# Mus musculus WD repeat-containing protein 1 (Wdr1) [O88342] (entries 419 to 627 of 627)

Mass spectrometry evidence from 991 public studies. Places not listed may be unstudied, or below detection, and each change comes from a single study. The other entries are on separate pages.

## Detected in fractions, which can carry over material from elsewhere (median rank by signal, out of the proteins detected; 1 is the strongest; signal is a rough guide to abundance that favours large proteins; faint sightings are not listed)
• mast cells, secretome [rank 54 of 340 (1 study)]
• B16-F1 cells, extracellular vesicles [rank 120 of 1500 (1 study)]
• heart left ventricle, soluble fraction [rank 190 of 3800 (1 study)]
• small intestinal epithelial cells, cytosol [rank 220 of 4900 (1 study)]
• primary myoblasts, cytoplasm [rank 190 of 3800 (1 study)]
• brain endothelial cells, extracellular vesicles [rank 220 of 4900 (1 study)]
• splenic dendritic cells, plasma membrane [rank 120 of 1400 (1 study)]
• pancreatic cancer cells, culture medium [rank 170 of 2800 (1 study)]
• cortical cultures, culture medium [rank 160 of 2500 (1 study)]
• cerebral cortex, synaptoneurosomes [rank 240 of 5500 (2 studies, 190 to 290)]
• 4T1 cells, small extracellular vesicles [rank 190 of 3300 (2 studies, 140 to 240)]
• mast cell intracellular traps, secretome [rank 71 of 440 (1 study)]
• 4T1 cells, microvesicles [rank 73 of 460 (1 study)]
• hippocampus, synaptosomes [rank 240 of 4800 (5 studies, 200 to 620)]
• lung, soluble fraction [rank 150 of 1900 (1 study)]
• striatum, extracellular vesicles [rank 110 of 790 (1 study)]
• heart, membranes [rank 270 of 4900 (1 study)]
• Tm1 cells, culture medium [rank 120 of 940 (1 study)]
• liver, post-nuclear supernatant [rank 240 of 3800 (1 study)]
• hippocampus, FACS-sorted mossy fiber synaptosomes [rank 200 of 2400 (1 study)]
• pancreatic cancer cell lines, culture medium [rank 100 of 650 (1 study)]
• skeletal muscle, cytosol [rank 160 of 1500 (1 study)]
• C2C12 cells, nucleus [rank 310 of 5800 (1 study)]
• cerebral cortex, synaptic fraction [rank 170 of 1700 (1 study)]
• cultured cancer cell lines, extracellular vesicles [rank 160 of 1400 (1 study)]
• MC3T3-E1 cells, matrix vesicles [rank 170 of 1600 (1 study)]
• dental epithelium, cytoplasm [rank 130 of 790 (1 study)]
• retina photoreceptor segments, photoreceptor segments [rank 260 of 3000 (1 study)]
• retina outer nuclear layer, outer nuclear layer [rank 270 of 3200 (1 study)]
• Melan-a cells, culture medium [rank 140 of 850 (1 study)]
• spleen, integral membranes [rank 220 of 2200 (1 study)]
• MIN6 cells, extracellular vesicles [rank 160 of 1100 (1 study)]
• striatum synaptosomes, synaptosomes [rank 240 of 2500 (1 study)]
• lung, insoluble fraction [rank 220 of 2000 (1 study)]
• lung, nuclear extract [rank 430 of 7400 (1 study)]
• 8661 pancreatic cancer cells, culture medium [rank 260 of 2600 (1 study)]
• lung, extracellular vesicles [rank 260 of 2600 (1 study)]
• B16-F10 cells, extracellular vesicles [rank 190 of 1400 (2 studies, 140 to 250)]
• mesothelial cells, cytosol [rank 330 of 4200 (1 study)]
• retina, membranes [rank 330 of 4200 (1 study)]
• brain, synaptic vesicles [rank 290 of 3100 (1 study)]
• hippocampus, P2 membrane fraction [rank 280 of 2900 (1 study)]
• cortical neuron neurites, neurites [rank 360 of 4500 (1 study)]
• brain, mitochondria [rank 280 of 2700 (2 studies, 250 to 310)]
• synaptosomes [rank 260 of 2300 (2 studies)]
• urinary bladder, integral membranes [rank 230 of 1800 (1 study)]
• induced regulatory T cells, cell surface [rank 260 of 2400 (1 study)]
• reprogrammed hepatocytes, culture medium [rank 230 of 1700 (1 study)]
• RAW264.7 cells, culture medium [rank 150 of 680 (1 study)]
• TKE2 cells, extracellular vesicles [rank 200 of 1200 (1 study)]
• MC38 cells, culture medium [rank 250 of 1800 (1 study)]
• cortical neurons, axons [rank 210 of 1100 (1 study)]
• bone marrow, membranes [rank 580 of 8500 (1 study)]
• J774 macrophages, light membranes [rank 350 of 3100 (1 study)]
• cortical neuron soma, soma [rank 480 of 5800 (1 study)]
• cerebellum, synaptic membranes [rank 350 of 3000 (1 study)]
• cerebellar neurons, axons [rank 210 of 1100 (1 study)]
• C2C12 myotubes, culture medium [rank 230 of 1200 (1 study)]
• K7M2 cells, extracellular vesicles [rank 170 of 700 (1 study)]
• inferior colliculus, synaptosome-enriched P2 fraction [rank 460 of 4700 (1 study)]
• brain, membranes [rank 410 of 3700 (4 studies, 130 to 710)]
• Renca cells, extracellular vesicles [rank 200 of 840 (1 study)]
• liver, extracellular vesicles [rank 260 of 1400 (1 study)]
• skeletal muscle, soluble fraction [rank 390 of 3100 (1 study)]
• brain, extracellular vesicles [rank 290 of 1700 (4 studies, 190 to 540)]
• 3T3-J2 fibroblasts, culture medium [rank 240 of 1100 (1 study)]
• embryonic stem cells, cytosol [rank 430 of 3300 (1 study)]
• striatum, synaptosomes [rank 670 of 7800 (1 study)]
• brain, synaptosomes [rank 330 of 1800 (1 study)]
• spinal cord, insoluble fraction [rank 470 of 3800 (1 study)]
• iKras PDAC cells, OOPS organic phase [rank 430 of 2600 (1 study)]
• hippocampus, synaptic membranes [rank 450 of 2900 (1 study)]
• E0771 LM2 cells, plasma membrane [rank 490 of 3300 (1 study)]
• lung, integral membranes [rank 400 of 2200 (1 study)]
• gastrocnemius muscle, soluble fraction [rank 560 of 4300 (1 study)]
• striatum, synaptic membranes [rank 460 of 2700 (2 studies, 430 to 490)]
• liver, cytoplasm [rank 730 of 6600 (1 study)]
• embryonic stem cells, nuclear extract [rank 480 of 2700 (1 study)]
• RAW264.7 cells, phagosomes [rank 500 of 2800 (1 study)]
• kidney, extracted fraction [rank 460 of 2300 (1 study)]
• small intestinal epithelial cells, membranes [rank 790 of 6400 (1 study)]
• brown adipose tissue, mitochondria [rank 650 of 4300 (1 study)]
• prefrontal cortex, synaptic membranes [rank 560 of 3100 (1 study)]
• hepatic stellate cells, membranes [rank 650 of 3900 (1 study)]
• forebrain, integral membranes [rank 480 of 1900 (1 study)]
• cortical neurons, membranes [rank 520 of 2100 (1 study)]
• heart, decellularized extracellular matrix [rank 580 of 2600 (1 study)]
• frontal cortex, synaptosomes [rank 640 of 3000 (1 study)]
• intestinal organoids, mitochondria [rank 620 of 2700 (1 study)]
• iKras PDAC cells, RNA-bound proteins (OOPS interface) [rank 570 of 2200 (1 study)]
• primary hepatocytes, culture medium [rank 660 of 2900 (1 study)]
• GT1-7 cells, mitochondria [rank 730 of 3400 (1 study)]
• tail tendon, soluble fraction [rank 660 of 2600 (1 study)]
• kidney, nuclear extract [rank 1200 of 7200 (1 study)]
• GT1-7 cells, light organelle pellet [rank 880 of 3500 (1 study)]
• heart, mitochondria [rank 820 of 3000 (1 study)]
• brain and spinal cord, myelin [rank 1000 of 4400 (1 study)]
• mesothelial cells, membranes [rank 1200 of 6000 (1 study)]
• stem cells, chromatin [rank 1000 of 4300 (1 study)]
• liver, membranes [rank 950 of 3500 (1 study)]
• embryonic stem cells, nucleus [rank 1200 of 5400 (2 studies)]
• pancreas, soluble fraction [rank 1100 of 4000 (1 study)]
• liver, nuclear extract [rank 1400 of 6500 (1 study)]
• embryonic stem cells, chromatin [rank 1400 of 6100 (2 studies, 970 to 1900)]

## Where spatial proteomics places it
• cytosol [RAW264.7 cells]
• actin cytoskeleton [E14TG2a cells]

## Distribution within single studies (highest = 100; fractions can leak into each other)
• spleen 100, cerebellum 56, telencephalon 56, skeletal muscle 53, down to kidney 42
• brain 100, kidney 66, liver 45
• lung 100, spleen 94, thymus 66, kidney 12
• 4-cell embryo 100, late 2-cell embryo 89, MII oocytes 89, morula 84, down to blastocyst 41
• skeletal muscle 100, muscle-tendon junction 81, tendon 48
• cultured microglia 100, microglia 48, BV-2 cells 20
• brain 100, kidney 56, liver 41
• large intestine 100, spleen 92, heart 89, bone marrow 82, down to liver 25
• fractions of 4T1 cells: motile vesicles 100, blebbisomes 45, large extracellular vesicles 41, small extracellular vesicles 26, down to 2800 g pellet 25

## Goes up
• low-quality vs standard-quality feeder layer, medium at 6 h [conditioned medium of lethally irradiated mouse 3T3-J2 fibroblast feeder cells]: 1.9-fold (n=3)
• rapamycin vs no rapamycin, both with anti-IgM + anti-CD40 + IL-4 [primary B cells from mouse lymph nodes, activated in culture]: 1.5-fold (n=3)
• Compound 27 Elovl1 inhibitor (7 days) vs vehicle [membrane fraction of bone marrow cells from INR leukemic mice co-cultured with bone marrow endothelial cells]: 1.6-fold (n=3)
• LPS (48 h) vs unchallenged, wild type mice [bronchoalveolar lavage fluid of mice]: 1.7-fold
• high-fat diet vs normal chow diet [interscapular brown adipose tissue of mice]: 1.3-fold (n=4)
• CAP1 knockout (Nestin-Cre) vs wild type [cerebral cortex of E18.5 mouse embryos with floxed Cap1 alleles]: 2.1-fold (n=4)
• 18 months vs 3 months of age, A30P transgenic [cerebrospinal fluid of mice]: 4.8-fold (n=6)
• DSS colitis day 10 vs healthy [decellularized extracellular matrix of colon from mice]: 2.1-fold (n=5)
• 8 weeks high-fat diet vs 8 weeks regular chow [epididymal visceral white adipose tissue of mice]: 2.5-fold (n=5)
• 4 weeks high-fat diet then 4 weeks chow vs 8 weeks regular chow [epididymal visceral white adipose tissue of mice]: 3-fold (n=5)
• Ctu1 knockout vs control, both with 50 nM rapamycin [mouse EPP2 pancreatic cancer cells with doxycycline-induced Cas9]: 1.6-fold (n=5)
• medium from Atg7 knockout adipocytes vs medium from wild type adipocytes, both on high-fat diet [medium conditioned for 24 h by gonadal white adipose tissue adipocytes from high-fat-diet-fed mice]: 1.9-fold (n=4)
• heterozygous Chchd10 mutant knock-in vs wild type [heart tissue of mice]: 1.6-fold (n=4)
• cardiac-specific Cox10 knockout vs wild type [heart of young mice]: 1.3-fold (n=5)
• day 4 neutrophils vs day 0 progenitors, control cells [neutrophils differentiated from mouse Hoxb8 cells for 4 days vs mouse Hoxb8 cell-derived progenitors, before differentiation]: 3.4-fold (n=3)
• unilateral ureteral obstruction vs sham operation [kidney of adult mice]: 1.9-fold (n=5)
• postnatal day 1 vs embryonic day 15.5, wild type [whole lenses of postnatal day 1 C57BL/6J mice vs whole lenses of embryonic day 15.5 C57BL/6J mice]: 1.4-fold (n=3)
• Apc/Smad4 intestinal cancer cachexia vs wild-type littermates, males [liver of C57BL/6N-background mice]: 1.3-fold (n=2)
• MYC-driven hepatocellular carcinoma (MYC on) vs normal liver (MYC off) [liver of LAP-tTA/tetO-MYC mice]: 2.7-fold (n=9)
• hepatocyte-specific Atg7 knockout vs control [cytoplasmic fraction of livers from 3-month-old C57BL/6 mice]: 2.2-fold
• IgE and IL-33 vs untreated [cultured primary mouse mast cells]: 1.9-fold (n=4)
• IgE, IL-4 and IL-33 vs untreated [cultured primary mouse mast cells]: 1.9-fold (n=4)
• monocytic MDSC vs TAM [purified monocytic myeloid-derived suppressor cells differentiated ex vivo from bone marrow of C57BL/6 mice vs ex vivo differentiated bone marrow-derived myeloid cells of C57BL/6 mice cultured in B16F0-MCSF conditioned medium]: 1.8-fold (n=3)
• E17 vs E15.5 [polysome fraction from neocortex of CD-1 mice]: 2.5-fold (n=3)
• cycloheximide vs control [mouse NIH/3T3 fibroblasts]: 1.5-fold (n=4)
• postnatal day 15 vs day 10 [oocytes isolated from mouse ovaries]: 1.6-fold (n=6)
• 24 h 2D culture of primary hepatocytes vs whole liver [primary hepatocytes isolated from liver of adult male C57BL/6NTac mice and 2D-cultured vs liver of adult male C57BL/6NTac mice]: 3.2-fold (n=8)
• repeated LPS stimulation (LPS-tolerant) vs untreated [serum-free culture medium (secretome) of mouse RAW264.7 macrophages]: 1.5-fold (n=4)
• IFN-γ activation vs resting [phagosomes isolated from RAW264.7 mouse macrophages]: 1.7-fold (n=3)
• imiquimod with vehicle gel vs vehicle gel only [back skin of adult mice]: 1.7-fold (n=6)
• 4 weeks vs 1 week of age [spleen of C57BL/6J mice]: 1.9-fold (n=10)
• human aromatase overexpression (AROM+) vs wild type [testis of 11-month-old male mice]: 2.4-fold (n=3)

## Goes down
• angiotensin II infusion vs saline [aorta segments of adult male Apoe-/- mice]: 1.6-fold (n=48)
• angiotensin II infusion vs saline [aorta segments of adult male Ldlr-/- mice]: 1.6-fold (n=48)
• high-fat diet vs regular chow diet, 6 months [aorta of Ldlr-deficient mice]: 1.6-fold (n=4)
• LPS + IL-4 stimulation vs naive [primary B cells from mouse lymph nodes, activated in culture]: 1.8-fold (n=3)
• activated vs naive [primary B cells from mouse lymph nodes]: 2-fold (n=3)
• LPS and IL-4 (24 h) vs naive [CD19+ B cells sorted from lymph nodes of adult C57BL/6 mice]: 1.6-fold (n=3)
• anti-CD40 + IL-4 (40 h) vs naive [B cells purified from lymph nodes of adult C57BL/6 mice]: 2.1-fold (n=3)
• anti-IgM (40 h) vs naive [B cells purified from lymph nodes of adult C57BL/6 mice]: 1.6-fold (n=3)
• anti-IgM + anti-CD40 (40 h) vs naive [B cells purified from lymph nodes of adult C57BL/6 mice]: 2-fold (n=3)
• anti-IgM + anti-CD40 + IL-4 (40 h) vs naive [B cells purified from lymph nodes of adult C57BL/6 mice]: 2.5-fold (n=3)
• anti-IgM + IL-4 (40 h) vs naive [B cells purified from lymph nodes of adult C57BL/6 mice]: 2.6-fold (n=3)
• blastocyst vs full-grown oocyte [blastocysts from C57BL/6J female x PWK/PhJ male mice, cultured in vitro from 8-cell embryos vs full-grown oocytes of C57BL/6J female mice]: 1.6-fold (n=2)
• aged vs postnatal day 25 [brain of mice]: 2-fold (n=3)
• CD3/CD28 stimulation for 48 h vs not stimulated, Foxk1 knockout [CD8+ T cells from wild-type mice]: 2.6-fold (n=4)
• neonatal vs normal-hearing adult [cochleae of male BALB/c mice vs cochleae of adult male BALB/c mice]: 2.3-fold (n=3)
• wild-type C. rodentium-attached cells (6 dpi) vs uninfected [EpCAM+ colonic epithelial cells sorted from distal colon of C57BL/6 mice]: 3.6-fold (n=3)
• CRM12 C. rodentium-attached cells (6 dpi) vs uninfected [EpCAM+ colonic epithelial cells sorted from distal colon of C57BL/6 mice]: 3-fold (n=3)
• C. rodentium-attached vs non-attached cells, wild-type infection at 6 dpi [EpCAM+ colonic epithelial cells sorted from distal colon of C57BL/6 mice]: 1.6-fold (n=3)
• C. rodentium-attached vs non-attached cells, CRM12 infection at 6 dpi [EpCAM+ colonic epithelial cells sorted from distal colon of C57BL/6 mice]: 1.5-fold (n=3)
• CYLD-deficient vs wild-type, day 3 of reprogramming [mouse embryonic fibroblasts and early iPSC colonies during reprogramming with Yamanaka factors]: 1.6-fold (n=3)
• CYLD-deficient vs wild-type, day 4 of reprogramming [mouse embryonic fibroblasts and early iPSC colonies during reprogramming with Yamanaka factors]: 2.7-fold (n=3)
• 0.5 mM glyoxal (24 h) vs untreated [SV40-immortalized mouse embryonic fibroblasts]: 2.7-fold (n=4)
• Dmxl1 and Dmxl2 double knockout vs control sgRNA [conditioned Opti-MEM medium (secretome) of doxycycline-induced Cas9 mouse embryonic fibroblasts]: 2.7-fold (n=5)
• CHIR99021 only (PD0325901 withdrawn) for 3 days vs 2iL [mouse E14Tg2a embryonic stem cells]: 1.6-fold (n=3)
• 72 h vs 0 h [mouse embryonic stem cell-derived gastruloids]: 1.6-fold (n=3)
• wild-type Citrobacter rodentium infection vs uninfected [intestinal epithelial cells isolated from the colon of mice]: 1.3-fold (n=2)
• DEN-induced tumor vs saline-treated liver [mitochondria isolated from liver of adult C3H/HeJ mice]: 1.7-fold (n=8)
• p62 T352A knock-in vs p62 wild type, both with hepatocyte Atg7 knockout [cytoplasmic fraction of livers from 3-month-old C57BL/6 mice]: 1.8-fold
• 4F mini-oocytes (day 21) vs in vivo fully grown oocytes [oocyte-like cells (mini-oocytes) induced in culture from mouse embryonic stem cells vs fully grown oocytes collected from ovaries of mice]: 4-fold (n=3)
• 8F mini-oocytes (day 21) vs in vivo fully grown oocytes [oocyte-like cells (mini-oocytes) induced in culture from mouse embryonic stem cells vs fully grown oocytes collected from ovaries of mice]: 2.6-fold (n=3)
• 24 h activation with anti-CD3/CD28 vs resting, young mice [naive CD4+ T cells purified from spleens of mice]: 2-fold (n=3)
• glutamatergic neuron-specific Fbxo7 knockout vs wild type [synaptic membrane fraction from striatum of mice]: 1.6-fold (n=3)
• smooth muscle-specific LRP1 knockout vs wild type [superior mesenteric artery of 14-week-old mice]: 2-fold (n=4)

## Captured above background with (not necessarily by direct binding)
• B2 SINE 5' fragment RNA pull-down vs biotin-only pull-down [sciatic nerve axoplasm of mice, pulled down with biotinylated RNA]: 3.1-fold (n=3)
• B2 SINE 3' fragment RNA pull-down vs biotin-only pull-down [sciatic nerve axoplasm of mice, pulled down with biotinylated RNA]: 2.3-fold (n=3)

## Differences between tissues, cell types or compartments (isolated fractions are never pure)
• big EVs vs small EVs [Mus musculus 4T1 cells]: 3.2-fold higher (n=3)
• MoVes vs small EVs [extracellular vesicles from mouse 4T1 breast cancer cells]: 4.1-fold higher (n=3)
• MoVes vs large EVs [extracellular vesicles from mouse 4T1 breast cancer cells]: 2-fold higher (n=3)
• brain capillary fraction vs whole brain lysate [Mus musculus]: 3.2-fold lower (n=4)
• GFP-positive interneurons vs GFP-negative cells, both from sham mice [Mus musculus]: 1.7-fold lower (n=6)
• GFP-positive interneurons vs GFP-negative cells, both sham [Mus musculus]: 2.4-fold lower (n=6)
• dorsal spinal cord vs dorsal root ganglia [Mus musculus]: 1.8-fold higher (n=6)
• crypt region (Paneth cell-enriched) vs smooth muscle [laser-capture microdissected regions of mouse small intestine]: 2-fold lower (n=3)
• kidney vs brain [Mus musculus]: 1.5-fold lower (n=2)
• kidney vs brain [Mus musculus]: 1.8-fold lower (n=2)
• left atrium vs left ventricle [heart tissue of mice]: 1.8-fold lower (n=3)
• liver vs brain [Mus musculus]: 2.2-fold lower (n=2)
• liver vs brain [Mus musculus]: 2.4-fold lower (n=2)
• lung vs kidney [Mus musculus]: 7.1-fold higher (n=3)
• lung vs liver, ZT7 [Mus musculus nuclear extract]: 4.3-fold higher (n=3)
• lung vs liver, ZT10 [Mus musculus nuclear extract]: 2.7-fold higher (n=3)
• mesangial cells vs endothelial cells [Mus musculus]: 1.6-fold higher (n=5)
• right atrium vs right ventricle [heart tissue of mice]: 1.5-fold lower (n=3)
• epithelial cell-enriched fraction vs whole jejunum tissue [Mus musculus]: 1.5-fold lower (n=9)
• TIS vs parental cell lysate [Mus musculus T-cell blasts]: 15-fold higher (n=3)
• exosomes vs parental cell lysate [Mus musculus T-cell blasts]: 9.9-fold higher (n=3)
• TIS vs parental cell lysate [Mus musculus T-cell blasts]: 14-fold higher (n=3)
• exosomes vs parental cell lysate [Mus musculus T-cell blasts]: 4.4-fold higher (n=3)
• tendon vs central muscle [soleus muscle of mice, dissected into parts]: 2.1-fold lower (n=4)
• thymus vs spleen [Mus musculus]: 1.6-fold lower (n=3)

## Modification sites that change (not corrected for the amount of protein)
• Y398 phosphotyrosine (O88342): Fgfr2 lacking exon 18 vs full-length Fgfr2 [mouse NMuMG mammary epithelial cells stably expressing the indicated construct]: 1.7-fold higher (n=3)
• Y96 phosphotyrosine (O88342): Fgfr2 lacking exon 18 vs full-length Fgfr2 [mouse NMuMG mammary epithelial cells stably expressing the indicated construct]: 1.6-fold lower (n=3)